## Kras (GTPase KRas), Mus musculus [P32883] (entries 1 to 161 of 323)

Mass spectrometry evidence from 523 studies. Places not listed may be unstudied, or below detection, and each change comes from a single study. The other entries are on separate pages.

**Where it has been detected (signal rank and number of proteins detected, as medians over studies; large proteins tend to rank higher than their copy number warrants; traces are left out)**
  Y1 cells  rank 86 of 3400 (1 study)
  primary neurons  rank 390 of 9200 (1 study)
  pluripotent stem cells  rank 370 of 7000 (1 study)
  dentate gyrus  rank 350 of 4700 (1 study)
  glomerulus  rank 400 of 5200 (4 studies, 220 to 650)
  hepatoma cells  rank 600 of 8600 (1 study)
  cerebral microvessels  rank 350 of 2300 (1 study)
  brainstem  rank 530 of 5000 (2 studies, 510 to 560)
  cecal submucosal edema  rank 360 of 2100 (1 study)
  gonadal white adipocytes  rank 710 of 7600 (1 study)
  olfactory bulb  rank 590 of 5200 (2 studies, 360 to 830)
  large intestine  rank 790 of 7300 (1 study)
  thoracic aorta  rank 840 of 7900 (1 study)
  Purkinje cells  rank 520 of 2600 (1 study)
  liver-recruited macrophages  rank 720 of 4600 (1 study)
  embryonic cerebral cortex  rank 870 of 6200 (2 studies, 530 to 1200)
  pancreatic cancer organoids  rank 820 of 5100 (1 study)
  lung  rank 940 of 5700 (16 studies, middle half 510 to 1800)
  spinal cord macrophages  rank 1100 of 8400 (1 study)
  adipose tissue  rank 1000 of 6500 (1 study)
  stomach  rank 1100 of 7700 (3 studies, 1100 to 1500)
  cerebellum  rank 910 of 4800 (10 studies, middle half 650 to 1300)
  intestinal crypts  rank 810 of 3800 (2 studies, 630 to 990)
  small intestine  rank 1000 of 6000 (2 studies, 620 to 1400)
  hypothalamus  rank 1100 of 6000 (7 studies, 190 to 2300)
  subcutaneous adipose tissue  rank 1300 of 8700 (1 study)
  intestinal epithelial cells  rank 1200 of 7300 (1 study)
  retina  rank 940 of 4400 (13 studies, middle half 720 to 1300)
  visceral adipose tissue  rank 1300 of 8700 (1 study)
  neural stem cells  rank 1200 of 6500 (2 studies, 1200 to 1300)
  spinal cord stem cell cultures  rank 1400 of 7700 (1 study)
  bone marrow  rank 1400 of 7600 (2 studies, 1200 to 1500)
  cortical cultures  rank 1000 of 4200 (1 study)
  bone marrow neutrophils  rank 1000 of 4100 (2 studies, 760 to 1300)
  corpus callosum  rank 1200 of 5100 (2 studies, 1100 to 1300)
  brain  rank 1200 of 5400 (35 studies, middle half 670 to 2100)
  aorta  rank 1100 of 4400 (3 studies, 1100 to 1200)
  small cell lung cancer cells  rank 1300 of 5700 (1 study)
  gonadal adipose tissue  rank 1300 of 6400 (1 study)
  lung neutrophils  rank 1100 of 4200 (1 study)
  bone marrow-derived dendritic cells (Mus musculus with Murine coronavirus)  rank 910 of 2600 (1 study)
  glomeruli  rank 1800 of 9700 (1 study)
  hippocampal neurons  rank 1600 of 7300 (2 studies, 940 to 2300)
  cortical neurons  rank 1400 of 5500 (7 studies, 630 to 2200)
  jejunum  rank 1600 of 6700 (2 studies, 720 to 2400)
  cortex  rank 1100 of 3400 (4 studies, 520 to 1400)
  skin  rank 1400 of 5400 (2 studies, 1000 to 1800)
  microglia  rank 1500 of 6100 (8 studies, middle half 1100 to 3200)
  dorsal root ganglion  rank 1700 of 7900 (3 studies, 1700 to 2100)
  superior mesenteric artery  rank 980 of 2400 (1 study)
  bone marrow-derived dendritic cells  rank 1100 of 2900 (2 studies, 990 to 1200)
  ovary  rank 1600 of 5900 (1 study)
  Hepa 1-6 cells  rank 1800 of 7800 (1 study)
  lung adenocarcinoma cells  rank 1500 of 5500 (1 study)
  cerebral cortex  rank 1500 of 5000 (13 studies, middle half 1100 to 1700)
  hippocampus  rank 1400 of 4800 (29 studies, middle half 960 to 2000)
  liver endothelial cells  rank 1300 of 4100 (1 study)
  motor cortex  rank 950 of 2100 (1 study)
  blood myeloid cells  rank 1600 of 6000 (1 study)
  lung fibroblasts  rank 1800 of 7100 (1 study)
  tendon  rank 1200 of 3000 (2 studies, 710 to 1600)
  pancreatic cancer cells  rank 1800 of 7100 (1 study)
  Neuro-2a cells  rank 1800 of 7200 (2 studies, 740 to 2900)
  head  rank 1600 of 5800 (1 study)
  J774A.1 cells  rank 1700 of 5900 (1 study)
  cultured microglia  rank 1800 of 7000 (1 study)
  left ventricle  rank 1500 of 4900 (4 studies, 1300 to 2600)
  spleen  rank 1800 of 6600 (11 studies, middle half 1400 to 2500)
  quadriceps muscle  rank 1500 of 4200 (2 studies, 1200 to 1800)
  distal colon  rank 1800 of 6000 (1 study)
  gastric epithelial cells  rank 1500 of 4400 (1 study)
  epididymal white adipose tissue  rank 1600 of 4800 (3 studies, 460 to 3000)
  blood basophils  rank 1400 of 3700 (1 study)
  intestine  rank 2000 of 7600 (3 studies, 1100 to 2400)
  reticulocytes  rank 1000 of 2000 (1 study)
  preosteoclasts  rank 1800 of 5600 (1 study)
  sciatic nerve  rank 1600 of 4500 (3 studies, 860 to 2000)
  right ventricle  rank 1700 of 4900 (3 studies, 1100 to 2800)
  cortical cultures (Mus musculus with Human alphaherpesvirus 1)  rank 1600 of 4100 (1 study)
  neural retina  rank 1900 of 6200 (2 studies, 1300 to 2500)
  kidney  rank 1800 of 5500 (22 studies, middle half 1400 to 2300)
  mixed forebrain culture  rank 1400 of 3300 (1 study)
  bone marrow pro/pre-B cells  rank 1600 of 4200 (1 study)
  C2C12 cells  rank 1900 of 6100 (2 studies, 1100 to 2800)
  forebrain excitatory neurons  rank 1700 of 4700 (1 study)
  proximal colon  rank 1900 of 5900 (1 study)
  tenocytes  rank 2000 of 6200 (1 study)
  Paneth cells (Mus musculus with Salmonella enterica)  rank 1700 of 4600 (1 study)
  pancreatic epithelial cells  rank 1900 of 5400 (1 study)
  bone marrow-derived macrophages  rank 2000 of 6200 (7 studies, 1000 to 4100)
  CD4+ T cells  rank 2100 of 6600 (6 studies, 1200 to 2600)
  intestinal organoids  rank 1800 of 4600 (3 studies, 1700 to 2300)
  embryonic stem cells  rank 2000 of 5600 (17 studies, middle half 1600 to 2500)
  synovial fluid  rank 1200 of 2000 (1 study)
  spinal cord  rank 1500 of 3300 (3 studies, 630 to 1700)
  colon (Mus musculus with Citrobacter rodentium)  rank 1800 of 4700 (1 study)
  heart  rank 1800 of 4800 (15 studies, middle half 1500 to 2400)
  muscle stem cells  rank 2000 of 5900 (2 studies, 700 to 3400)
  ileum  rank 2100 of 6100 (1 study)
  bEnd.3 cells  rank 2000 of 5300 (2 studies, 1300 to 2600)
  cecum  rank 1800 of 4200 (1 study)
  MIN6 cells  rank 2500 of 8300 (1 study)
  colon  rank 1600 of 3300 (10 studies, middle half 1400 to 2600)
  cultured hippocampal neurons  rank 1800 of 4400 (1 study)
  right atrium  rank 2100 of 5500 (2 studies, 1000 to 3100)
  Paneth cells  rank 1900 of 4600 (1 study)
  lens fiber cells  rank 1300 of 2300 (1 study)
  Hoxb8-derived neutrophils  rank 1800 of 3900 (1 study)
  E0771 cells  rank 2200 of 6000 (1 study)
  peripheral nerve  rank 1600 of 2900 (1 study)
  natural killer cells  rank 2000 of 4600 (2 studies, 1100 to 2800)
  nucleus pulposus  rank 1900 of 4300 (1 study)
  medial prefrontal cortex  rank 1400 of 2400 (1 study)
  left atrium  rank 2100 of 5300 (2 studies, 1100 to 3200)
  kidney glomerulus  rank 2800 of 8800 (1 study)
  skeletal muscle  rank 1800 of 3700 (9 studies, middle half 1400 to 2500)
  ventral tegmental area  rank 1700 of 3200 (1 study)
  gastruloids  rank 2100 of 5000 (1 study)
  macrophages  rank 2200 of 5500 (2 studies, 1500 to 3000)
  embryonic fibroblasts  rank 2400 of 6400 (18 studies, middle half 2200 to 3200)
  colon epithelial cells  rank 2300 of 5800 (4 studies, 1200 to 5100)
  oocytes  rank 1600 of 2800 (2 studies, 1300 to 1900)
  kidney (Mus musculus with Mouse kidney parvovirus)  rank 1400 of 2100 (1 study)
  pancreatic islets  rank 2700 of 7200 (4 studies, 1600 to 5100)
  full-grown oocytes  rank 1800 of 3400 (1 study)
  small intestine epithelium  rank 2100 of 4200 (2 studies, 1700 to 2400)
  embryo  rank 2400 of 5700 (1 study)
  CD8+ T cells  rank 2600 of 6800 (9 studies, middle half 2000 to 4400)
  cortical astrocytes  rank 2600 of 6500 (1 study)
  hematopoietic progenitor cells  rank 2600 of 6600 (1 study)
  liver  rank 2400 of 5400 (52 studies, middle half 1700 to 3400)
  Ba/F3 cells  rank 2300 of 4900 (3 studies, 1800 to 2600)
  kidney tubules  rank 2500 of 6100 (2 studies, 2200 to 2800)
  hepatocytes  rank 2600 of 6600 (3 studies, 1800 to 5200)
  brain endothelial cells  rank 2400 of 5500 (3 studies, 1600 to 2500)
  MutuDC cells  rank 2600 of 6400 (1 study)
  KP-1 cells  rank 2000 of 3600 (1 study)
  subcutaneous white adipose tissue  rank 2500 of 5900 (2 studies, 1400 to 3700)
  cardiomyocytes  rank 2500 of 5800 (2 studies, 1600 to 3500)
  ML-1 cells  rank 2800 of 7000 (1 study)
  muscle  rank 2000 of 3500 (1 study)
  C2C12 myotubes  rank 2500 of 5300 (2 studies, 670 to 4300)
  cardiac outflow tract  rank 2700 of 6200 (1 study)
  lineage-negative bone marrow cells  rank 2200 of 4000 (1 study)
  NIH-3T3 cells  rank 2600 of 5700 (5 studies, 760 to 3100)
  striatum  rank 2500 of 5100 (7 studies, 410 to 3000)
  IMG microglial cells  rank 3100 of 7700 (2 studies, 2700 to 3400)
  GT1-7 cells  rank 2100 of 3700 (1 study)
  muscle-tendon junction  rank 2100 of 3400 (1 study)
  brown adipose tissue  rank 2700 of 6000 (5 studies, 1100 to 3300)
  testis  rank 2900 of 6600 (6 studies, 2000 to 6000)
  Hoxb8-derived macrophages  rank 2600 of 5100 (2 studies, 1500 to 3700)
  colon epithelium (Mus musculus with Citrobacter rodentium)  rank 2900 of 6300 (1 study)
  late 2-cell embryo  rank 2600 of 5200 (2 studies, 1900 to 3400)
  heart left ventricle  rank 2600 of 5000 (3 studies, 2600 to 3000)
  thalamus  rank 3500 of 8800 (1 study)
  KPK cells  rank 2200 of 3700 (1 study)
  cortical thymic epithelial cells  rank 2000 of 2900 (1 study)
  alveolar type 2 cells  rank 2300 of 3700 (1 study)
  submandibular gland  rank 2300 of 3900 (1 study)
  mini-oocytes  rank 2900 of 6000 (1 study)